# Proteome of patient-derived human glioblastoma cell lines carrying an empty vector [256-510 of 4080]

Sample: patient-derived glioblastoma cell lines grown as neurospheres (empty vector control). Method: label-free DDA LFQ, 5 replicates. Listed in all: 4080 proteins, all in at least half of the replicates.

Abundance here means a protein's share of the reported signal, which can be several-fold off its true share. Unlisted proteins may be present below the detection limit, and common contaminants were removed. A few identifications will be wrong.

rank	gene	accession	amount (%)	found in
256	RALY	Q9UKM9	0.07	5/5
257	SPTAN1	Q13813	0.069	5/5
258	PRDX5	P30044	0.069	5/5
259	DYNLL1	P63167	0.069	5/5
260	HMGB3	O15347	0.069	5/5
261	UGP2	Q16851	0.069	5/5
262	ERH	P84090	0.068	5/5
263	MYL6	P60660	0.068	5/5
264	ATP5IF1	Q9UII2	0.068	5/5
265	GLUD1/GLUD2	P00367	0.068	5/5
266	RPL12	P30050	0.068	5/5
267	RTN3	O95197	0.067	5/5
268	RPS7	P62081	0.067	5/5
269	TMED10	P49755	0.067	5/5
270	RBBP4	Q09028	0.067	5/5
271	RPL31	P62899	0.066	5/5
272	SCRN1	Q12765	0.066	5/5
273	RPS9	P46781	0.066	5/5
274	DYNC1H1	Q14204	0.066	5/5
275	RPL14	P50914	0.066	5/5
276	RPS2	P15880	0.066	5/5
277	ATP5PO	P48047	0.065	5/5
278	NEDD8	Q15843	0.065	5/5
279	UBE2I	P63279	0.065	5/5
280	SRSF1	Q07955	0.065	5/5
281	HSPA1A/HSPA1B	P0DMV8	0.065	5/5
282	SUB1	P53999	0.064	5/5
283	ADH5	P11766	0.064	5/5
284	U2AF1	Q01081	0.064	5/5
285	PRDX3	P30048	0.064	5/5
286	ELAVL1	Q15717	0.064	5/5
287	APMAP	Q9HDC9	0.064	5/5
288	HADHB	P55084	0.063	5/5
289	RPS16	P62249	0.063	5/5
290	LONP1	P36776	0.063	5/5
291	RPN2	P04844	0.063	5/5
292	SEPTIN11	Q9NVA2	0.063	5/5
293	MTHFD1	P11586	0.063	5/5
294	SRP14	P37108	0.063	5/5
295	H1-10	Q92522	0.062	5/5
296	RTN4	Q9NQC3	0.062	5/5
297	RAC1	P63000	0.062	5/5
298	DLD	P09622	0.062	5/5
299	RPL23A	P62750	0.062	5/5
300	TRA2B	P62995	0.062	5/5
301	CDC42	P60953	0.062	5/5
302	FDPS	P14324	0.062	5/5
303	SEPTIN9	Q9UHD8	0.062	5/5
304	TCP1	P17987	0.061	5/5
305	PSMA5	P28066	0.061	5/5
306	PSME2	Q9UL46	0.061	5/5
307	S100A11	P31949	0.061	4/5
308	BANF1	O75531	0.061	5/5
309	RPL23	P62829	0.061	5/5
310	PABPC1	P11940	0.061	5/5
311	UQCRC2	P22695	0.061	5/5
312	LAMP2	P13473	0.061	5/5
313	CCT6A	P40227	0.061	5/5
314	UNC13C	Q8NB66	0.061	3/5
315	H2AC14/H2AC12/H2AJ/…	Q99878	0.06	4/5
316	ELOB	Q15370	0.06	5/5
317	PIP4K2A	P48426	0.06	5/5
318	FKBP4	Q02790	0.06	5/5
319	RCN1	Q15293	0.06	5/5
320	RAB7A	P51149	0.059	5/5
321	PSIP1	O75475	0.059	5/5
322	TPT1	P13693	0.059	5/5
323	RPS15	P62841	0.059	5/5
324	CBX3	Q13185	0.059	5/5
325	GARS1	P41250	0.059	5/5
326	RBMX	P38159	0.059	5/5
327	CAP1	Q01518	0.058	5/5
328	CCT5	P48643	0.058	5/5
329	SUPT16H	Q9Y5B9	0.058	5/5
330	RPL8	P62917	0.058	5/5
331	RPL3	P39023	0.058	5/5
332	RPS6	P62753	0.058	5/5
333	RPL18	Q07020	0.058	5/5
334	C1QBP	Q07021	0.058	5/5
335	HK1	P19367	0.058	5/5
336	HEBP2	Q9Y5Z4	0.058	4/5
337	PPP1CB	P62140	0.058	5/5
338	PAFAH1B3	Q15102	0.058	5/5
339	UBA1	P22314	0.057	5/5
340	RPL22	P35268	0.057	5/5
341	ACAT2	Q9BWD1	0.057	5/5
342	RPS20	P60866	0.057	5/5
343	AARS1	P49588	0.057	5/5
344	CSTB	P04080	0.056	5/5
345	CRYZ	Q08257	0.056	5/5
346	COX4I1	P13073	0.056	5/5
347	CAND1	Q86VP6	0.056	5/5
348	NIPSNAP2	O75323	0.056	5/5
349	CRTAP	O75718	0.055	4/5
350	PLS3	P13797	0.055	5/5
351	ANXA6	P08133	0.055	5/5
352	CD9	P21926	0.055	5/5
353	EIF4A1	P60842	0.054	5/5
354	RPS19	P39019	0.054	5/5
355	FASN	P49327	0.054	5/5
356	RPL30	P62888	0.054	5/5
357	RUVBL1	Q9Y265	0.054	5/5
358	TRIP11	Q15643	0.054	5/5
359	RUVBL2	Q9Y230	0.054	5/5
360	NACA	E9PAV3	0.054	5/5
361	SMC3	Q9UQE7	0.054	5/5
362	ATP5F1C	P36542	0.053	5/5
363	GLO1	Q04760	0.053	5/5
364	RPL4	P36578	0.053	5/5
365	ANXA2/ANXA2P2	P07355	0.053	5/5
366	CACYBP	Q9HB71	0.053	5/5
367	CRYAB	P02511	0.053	5/5
368	DHX15	O43143	0.053	5/5
369	MTM1	Q13496	0.053	5/5
370	PAICS	P22234	0.052	5/5
371	PSMB1	P20618	0.052	5/5
372	PSPH	P78330	0.052	5/5
373	RAB5C	P51148	0.052	5/5
374	HYOU1	Q9Y4L1	0.052	5/5
375	LRRC59	Q96AG4	0.052	5/5
376	BCAT1	P54687	0.052	5/5
377	RPS23	P62266	0.052	5/5
378	RPL32	P62910	0.051	5/5
379	KHSRP	Q92945	0.051	5/5
380	PREP	P48147	0.051	5/5
381	RPS24	P62847	0.051	5/5
382	ANP32B	Q92688	0.051	5/5
383	MAT2A	P31153	0.051	5/5
384	RPS29	P62273	0.051	5/5
385	RPL27	P61353	0.051	5/5
386	PPP2R1A	P30153	0.051	5/5
387	RPL15	P61313	0.051	5/5
388	ELOC	Q15369	0.05	5/5
389	COLGALT1	Q8NBJ5	0.05	5/5
390	PRPS1	P60891	0.05	5/5
391	RTCB	Q9Y3I0	0.05	5/5
392	IARS1	P41252	0.05	5/5
393	CHD7	Q9P2D1	0.049	5/5
394	TSN	Q15631	0.049	5/5
395	IQGAP1	P46940	0.049	5/5
396	RPL9	P32969	0.049	5/5
397	RANBP1	P43487	0.049	5/5
398	HNRNPH3	P31942	0.049	5/5
399	PGD	P52209	0.049	5/5
400	HNRNPDL	O14979	0.049	5/5
401	YWHAH	Q04917	0.048	5/5
402	REEP5	Q00765	0.048	5/5
403	HSPA4	P34932	0.048	5/5
404	ECHS1	P30084	0.048	5/5
405	AK2	P54819	0.048	5/5
406	DDT/DDTL	P30046	0.048	5/5
407	RCC2	Q9P258	0.047	5/5
408	ARF1/ARF3	P84077	0.047	5/5
409	PSMA6	P60900	0.047	5/5
410	CIRBP	Q14011	0.047	5/5
411	HP1BP3	Q5SSJ5	0.047	5/5
412	RPS26/RPS26P11	P62854	0.047	5/5
413	ATP5PD	O75947	0.047	5/5
414	XPO1	O14980	0.047	5/5
415	ALDOC	P09972	0.047	5/5
416	MAP2	P11137	0.046	5/5
417	RHOC	P08134	0.046	5/5
418	SAR1A	Q9NR31	0.046	5/5
419	ARL8A	Q96BM9	0.046	5/5
420	SNRPE	P62304	0.046	5/5
421	RAB1A	P62820	0.046	5/5
422	CYB5B	O43169	0.046	5/5
423	RPS5	P46782	0.046	5/5
424	YARS1	P54577	0.046	5/5
425	RPL11	P62913	0.046	5/5
426	ATP2A2	P16615	0.046	5/5
427	GET3	O43681	0.046	5/5
428	LMNB2	Q03252	0.046	5/5
429	SUCLG1	P53597	0.046	5/5
430	LRPPRC	P42704	0.046	5/5
431	RPL10	P27635	0.046	5/5
432	UBR4	Q5T4S7	0.046	5/5
433	ARL6IP1	Q15041	0.046	5/5
434	FKBP1A	P62942	0.045	5/5
435	ARPC2	O15144	0.045	5/5
436	SRSF2	Q01130	0.045	5/5
437	SNRPG/SNRPGP15	P62308	0.045	5/5
438	RBM8A	Q9Y5S9	0.045	5/5
439	EWSR1	Q01844	0.045	5/5
440	TICAM2/TMED7	Q86XR7	0.045	5/5
441	RPL29	P47914	0.045	5/5
442	SH3BGRL3	Q9H299	0.045	5/5
443	PIGN	O95427	0.045	5/5
444	RAB11B/RAB11A	Q15907	0.044	5/5
445	SRP9	P49458	0.044	5/5
446	HADHA	P40939	0.044	5/5
447	RPL35	P42766	0.044	5/5
448	ANP32E	Q9BTT0	0.044	5/5
449	MTPN	P58546	0.044	5/5
450	TEX264	Q9Y6I9	0.044	5/5
451	LAMP1	P11279	0.044	5/5
452	ACTN1	P12814	0.044	5/5
453	PSMA2	P25787	0.044	5/5
454	AHSA1	O95433	0.044	5/5
455	CNPY2	Q9Y2B0	0.044	5/5
456	PABPN1/BCL2L2	Q86U42	0.044	5/5
457	GNB1	P62873	0.044	5/5
458	TMPO	P42166	0.044	5/5
459	ESD	P10768	0.043	5/5
460	DARS1	P14868	0.043	5/5
461	LSM8	O95777	0.043	5/5
462	RPL17	P18621	0.043	5/5
463	CAPZB	P47756	0.043	5/5
464	SARS1	P49591	0.043	5/5
465	RPS14	P62263	0.043	5/5
466	PSAT1	Q9Y617	0.043	5/5
467	U2AF2	P26368	0.042	5/5
468	RPL19	P84098	0.042	5/5
469	SPARC	P09486	0.042	5/5
470	NUMA1	Q14980	0.042	5/5
471	EIF4A3	P38919	0.042	5/5
472	RPL7A	P62424	0.042	5/5
473	HSD17B4	P51659	0.042	5/5
474	BCAP31	P51572	0.042	5/5
475	B2M	P61769	0.042	5/5
476	HNRNPUL1	Q9BUJ2	0.041	5/5
477	SDHA	P31040	0.041	5/5
478	CBR3	O75828	0.041	5/5
479	ATP5MG	O75964	0.041	5/5
480	PGM1	P36871	0.041	5/5
481	HEXB	P07686	0.041	5/5
482	HNRNPUL2	Q1KMD3	0.041	5/5
483	CAMK2D	Q13557	0.041	5/5
484	UQCRFS1/UQCRFS1P1	P47985	0.041	5/5
485	PRPF19	Q9UMS4	0.041	5/5
486	GGH	Q92820	0.04	5/5
487	STRBP	Q96SI9	0.04	4/5
488	SEC22B	O75396	0.04	5/5
489	IPO5	O00410	0.04	5/5
490	ANXA1	P04083	0.04	4/5
491	G6PD	P11413	0.04	5/5
492	LAMTOR1	Q6IAA8	0.04	5/5
493	RPL36	Q9Y3U8	0.04	5/5
494	ATP5ME	P56385	0.04	5/5
495	NAP1L1	P55209	0.04	5/5
496	ALDH7A1	P49419	0.039	5/5
497	BCLAF1	Q9NYF8	0.039	5/5
498	TECR	Q9NZ01	0.039	5/5
499	DECR1	Q16698	0.039	5/5
500	RPL24	P83731	0.039	5/5
501	LIMA1	Q9UHB6	0.039	5/5
502	HINT2	Q9BX68	0.039	5/5
503	EEF1B2	P24534	0.039	5/5
504	CLIC4	Q9Y696	0.039	5/5
505	ERP29	P30040	0.039	5/5
506	ACOT7	O00154	0.039	5/5
507	AP1M1	Q9BXS5	0.039	5/5
508	CDK6	Q00534	0.039	5/5
509	GPATCH11	Q8N954	0.039	5/5
510	DHCR7	Q9UBM7	0.038	5/5